**Aass (Alpha-aminoadipic semialdehyde synthase, mitochondrial), Mus musculus**

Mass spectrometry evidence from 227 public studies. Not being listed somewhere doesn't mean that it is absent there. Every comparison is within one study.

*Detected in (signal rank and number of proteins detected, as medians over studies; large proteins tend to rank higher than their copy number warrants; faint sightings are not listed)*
• late 2-cell embryo — rank 60 of 5200 (2 studies, 57 to 64)
• late 1-cell embryo — rank 64 of 5200 (2 studies, 62 to 65)
• MII oocytes — rank 68 of 3800 (4 studies, 59 to 320)
• lacrimal gland — rank 55 of 1500 (1 study)
• 8-cell embryo — rank 76 of 1900 (4 studies, 48 to 120)
• 1-cell embryo — rank 81 of 2000 (2 studies, 60 to 100)
• 4-cell embryo — rank 79 of 1700 (4 studies, 53 to 120)
• morula — rank 98 of 2400 (4 studies, 50 to 280)
• 2-cell embryo — rank 87 of 1800 (2 studies, 59 to 120)
• blastocyst — rank 130 of 4200 (5 studies, 55 to 700)
• kidney tubules — rank 180 of 6100 (2 studies, 130 to 220)
• germinal vesicle oocytes — rank 140 of 3800 (2 studies, 130 to 160)
• full-grown oocytes — rank 140 of 3200 (2 studies, 62 to 210)
• metaphase II oocytes — rank 100 of 1600 (1 study)
• oocytes — rank 120 of 2000 (9 studies, middle half 120 to 170)
• kidney — rank 200 of 4600 (28 studies, middle half 140 to 310)
• hepatocytes — rank 190 of 3600 (6 studies, 56 to 1300)
• liver — rank 220 of 4400 (98 studies, middle half 100 to 380)
• submandibular gland — rank 210 of 3900 (1 study)
• oocytes and preimplantation embryos — rank 200 of 2600 (1 study)
• kidney (Mus musculus with Mouse kidney parvovirus) — rank 200 of 2100 (1 study)
• primary hepatocytes — rank 400 of 4900 (2 studies, 380 to 420)
• mini-oocytes — rank 540 of 6000 (1 study)
• pancreas — rank 640 of 4800 (4 studies, 490 to 1600)
• sublingual gland — rank 680 of 3900 (1 study)
• kidney cortex — rank 490 of 1800 (1 study)
• MIN6 cells — rank 1100 of 8300 (1 study)
• pancreatic islets — rank 810 of 4100 (2 studies, 620 to 990)
• fetal liver HSPCs — rank 890 of 3800 (1 study)
• glomerulus — rank 1000 of 4200 (5 studies, 630 to 3800)
• sperm — rank 1200 of 4200 (1 study)
• abscess interface (Mus musculus with Staphylococcus aureus) — rank 860 of 2200 (1 study)
• glomeruli — rank 2100 of 9700 (1 study)
• alveolar type 2 cells — rank 1300 of 3700 (1 study)
• type II pneumocytes — rank 890 of 1600 (1 study)
• subcutaneous adipose tissue — rank 2100 of 8700 (1 study)
• cortical GFP-negative cells — rank 1500 of 4700 (1 study)
• embryo — rank 1800 of 5400 (2 studies, 93 to 3400)
• testis — rank 1800 of 5800 (6 studies, 1100 to 4000)
• reprogrammed hepatocytes — rank 1500 of 3800 (1 study)
• kidney glomerulus — rank 2400 of 8800 (1 study)
• astrocytes — rank 2200 of 6800 (2 studies, 920 to 3500)
• forebrain — rank 2400 of 7600 (1 study)
• spleen — rank 2500 of 8100 (3 studies, 1500 to 4400)
• renal proximal tubule cells — rank 1400 of 2000 (1 study)
• liver endothelial cells — rank 2100 of 4100 (1 study)
• ovary — rank 3000 of 7900 (1 study)
• stomach — rank 2900 of 7400 (2 studies, 2600 to 3200)
• brain endothelial cells — rank 2900 of 6400 (2 studies)
• liver sinusoidal endothelial cells — rank 3000 of 6500 (1 study)
• thalamus — rank 3500 of 8800 (1 study)
• visceral adipose tissue — rank 3500 of 8700 (1 study)
• striatum — rank 3100 of 6500 (3 studies, 2900 to 4300)
• cerebral cortex — rank 3200 of 6800 (3 studies, 3200 to 4000)
• midbrain — rank 2800 of 5100 (1 study)
• thoracic aorta — rank 3500 of 7900 (1 study)
• skin fibroblasts — rank 2900 of 5400 (1 study)
• lung — rank 3600 of 8200 (6 studies, 650 to 4900)
• gastric epithelial cells — rank 2800 of 4400 (1 study)
• cerebellum — rank 3500 of 6600 (3 studies, 3300 to 4200)
• brain — rank 3500 of 6600 (13 studies, middle half 2800 to 3800)
• dentate gyrus — rank 3100 of 4700 (1 study)
• hippocampus — rank 3600 of 6000 (9 studies, middle half 3300 to 4100)
• prefrontal cortex — rank 3800 of 6200 (1 study)
• cortex — rank 4100 of 6700 (1 study)
• cortical astrocytes — rank 4300 of 6500 (1 study)
• blood progenitor cells — rank 5800 of 8300 (1 study)

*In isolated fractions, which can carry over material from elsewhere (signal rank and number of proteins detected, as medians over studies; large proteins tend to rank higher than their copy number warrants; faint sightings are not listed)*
• liver, cytoplasm — rank 86 of 6600 (1 study)
• primary hepatocytes, insoluble fraction — rank 87 of 2200 (1 study)
• liver, mitochondria — rank 93 of 1600 (9 studies, middle half 70 to 130)
• kidney tubular epithelial cells, mitochondria — rank 110 of 1400 (1 study)
• kidney, mitochondria — rank 100 of 1100 (2 studies, 91 to 120)
• liver, nuclear extract — rank 350 of 6500 (1 study)
• kidney, extracted fraction — rank 240 of 2300 (1 study)
• kidney, integral membranes — rank 210 of 1700 (1 study)
• liver, membranes — rank 320 of 3500 (1 study)
• liver, extracellular matrix — rank 480 of 2800 (1 study)
• liver, post-nuclear supernatant — rank 600 of 3800 (1 study)
• kidney, nuclear extract — rank 870 of 7200 (1 study)
• cerebral cortex, synaptoneurosomes — rank 2500 of 8600 (1 study)

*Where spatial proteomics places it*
• mitochondrion — liver

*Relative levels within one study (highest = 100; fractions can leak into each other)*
• liver mitochondria 100, kidney mitochondria 59, brown adipose tissue mitochondria 3, heart mitochondria 2
• kidney 100, liver 86, brain 13
• kidney 100, lung 1
• liver 100, kidney 92, brain 17
• kidney 100, liver 83, lung 8, stomach 8, down to brain 7

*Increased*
• single pre-implantation mouse embryos; FOXO inhibitor vs none, both with L-carnitine under mTOR inhibitor for 2 days: 1.5× (n=4)
• single pre-implantation mouse embryos; FOXO inhibitor vs none, both with L-carnitine under mTOR inhibitor for 5 days: 1.9× (n=5)
• kidney of C57BL/6J mice; 4 weeks vs 1 week of age: 24× (n=10)
• liver tissue of adult male C57BL/6N mice on a high-fat diet; IMT vs vehicle, both on a high-fat diet: 1.8× (n=3)
• liver of C57BL/6J mice; 4 weeks vs 1 week of age: 2.4× (n=10)
• liver of female Lal-/- (lysosomal acid lipase-deficient) mice; lanifibranor (30 mg/kg, 21 days) vs vehicle: 2.4× (n=4)
• cytoplasmic fraction of livers from 3-month-old C57BL/6 mice; p62 T352A knock-in vs p62 wild type, both with hepatocyte Atg7 knockout: 1.6×
• liver of mice; long-acting glucagon analogue vs vehicle, chow diet: 3.2× (n=4)
• allograft tumors of mouse melanoma cells grown in C57BL/6 mice; Ndufs4 knockout vs non-targeting control: 2.8× (n=4)
• oocytes isolated from mouse ovaries; postnatal day 5 vs day 2: 6.1× (n=6)
• oocytes isolated from mouse ovaries; postnatal day 10 vs day 5: 2.3× (n=6)
• oocytes isolated from mouse ovaries; postnatal day 15 vs day 10: 3.8× (n=6)
• pancreatic islets of female mice; beta-cell Vps41 knockout vs floxed control: quantified only in Knockout (n=3)
• primary hepatocytes isolated from liver of adult male C57BL/6NTac mice and 2D-cultured vs liver of adult male C57BL/6NTac mice; 24 h 2D culture of primary hepatocytes vs whole liver: 5.1× (n=8)

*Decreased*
• blastocysts from C57BL/6J female x PWK/PhJ male mice, cultured in vitro from 8-cell embryos vs full-grown oocytes of C57BL/6J female mice; blastocyst vs full-grown oocyte: 2.1× (n=2)
• single pre-implantation mouse embryos; mTOR inhibitor (5 days) vs normal E4.5: 3.1× (n=4)
• FACS-sorted blood progenitor cells from mice; GATA-2 -77 enhancer mutant vs wild type: 1.7× (n=3)
• kidney of adult mice; unilateral ureteral obstruction vs sham operation: 53× (n=5)
• kidney of mice with hepatocyte-specific Uox deletion and control mice; liver-specific Uox knockout vs control: 1.5× (n=6)
• mitochondria isolated from liver of adult C3H/HeJ mice; DEN-induced tumor vs nontumor tissue of DEN-treated mice: 2.2× (n=9)
• liver of LAP-tTA/tetO-MYC mice; MYC-driven hepatocellular carcinoma (MYC on) vs normal liver (MYC off): 6.7× (n=9)
• liver of adult C57BL/6 mice; NRF1 knockout vs control: 1.6× (n=12)
• liver of mice; HPRT1 DsiRNA lipid nanoparticles vs no lipid nanoparticles, wild type: 1.7× (n=3)
• livers of adult female mice after 24 h fasting; hepatocyte Tsc1 knockout vs wild type: 1.4× (n=4)
• liver of mice; advanced NASH (fibrotic) vs normal: 1.9× (n=8)
• liver of aged male C57BL/6J mice; polypharmacy vs untreated control: 1.5× (n=8)
• cytoplasmic fraction of livers from 3-month-old C57BL/6 mice; hepatocyte-specific Atg7 knockout vs control: 1.9×
• cytoplasmic fraction of livers from 3-month-old C57BL/6 mice; hepatocyte Atg7 knockout with p62 S351A vs control: 1.6×
• lung tissue of mice; bleomycin-induced fibrosis at day 28 vs healthy day 0: 1.7× (n=4)
• mouse MIN6 pancreatic beta-cells; Tmed6 knockdown vs control: 1.6× (n=4)
• oocyte-like cells (mini-oocytes) induced in culture from mouse embryonic stem cells vs fully grown oocytes collected from ovaries of mice; 4F mini-oocytes (day 21) vs in vivo fully grown oocytes: 3.3× (n=3)
• oocyte-like cells (mini-oocytes) induced in culture from mouse embryonic stem cells vs fully grown oocytes collected from ovaries of mice; 8F mini-oocytes (day 21) vs in vivo fully grown oocytes: 3.5× (n=3)
• pancreas of mice; cerulein-induced acute pancreatitis vs sham: 1.6× (n=6)

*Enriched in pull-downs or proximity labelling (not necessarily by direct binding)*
• anti-BMAL1, anti-CLOCK and control IgG chromatin pull-downs from crosslinked nuclear extracts of kidney of adult C57BL/6N mice; BMAL1 pull-down vs control IgG: 2.4× (n=4)
• anti-BMAL1, anti-CLOCK and control IgG chromatin pull-downs from crosslinked nuclear extracts of liver of adult C57BL/6N mice; BMAL1 pull-down vs control IgG: 4.9× (n=4)

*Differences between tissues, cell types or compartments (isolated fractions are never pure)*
• Mus musculus; abscess interface vs cortex, 10 days post infection: quantified only in Cortex 10 dpi (n=2)
• Mus musculus; isolated brain endothelial cells vs full brain tissue: 1.7× higher (n=4)
• Mus musculus; cerebellum vs frontal cortex: 1.8× higher (n=8)
• Mus musculus mitochondria; heart vs brown adipose tissue: 1.7× lower (n=5)
• Mus musculus mitochondria; kidney vs liver: 1.6× lower (n=5)
• Mus musculus; kidney vs brain: 7.9× higher (n=2)
• Mus musculus; kidney vs brain: 5.5× higher (n=2)
• Mus musculus nuclear extract; kidney vs liver, ZT4: 2.8× lower (n=3)
• Mus musculus; abscess vs cortex, 4 days post infection: 8.2× lower (n=3)
• Mus musculus; abscess vs cortex, 10 days post infection: quantified only in Cortex 10 dpi (n=2)
• Mus musculus mitochondria; liver vs heart: 51× higher (n=5)
• hepatocytes sorted by CD73 and E-cadherin from mouse liver; lobule layer 8 vs lobule layer 1: 2.7× higher (n=5)
• Mus musculus; liver vs brain: 6.8× higher (n=2)
• Mus musculus; liver vs brain: 6× higher (n=2)
• Mus musculus; lung vs kidney: 2700× lower (n=3)
• Mus musculus nuclear extract; lung vs liver, ZT7: 57× lower (n=3)
• Mus musculus nuclear extract; lung vs liver, ZT10: 38× lower (n=3)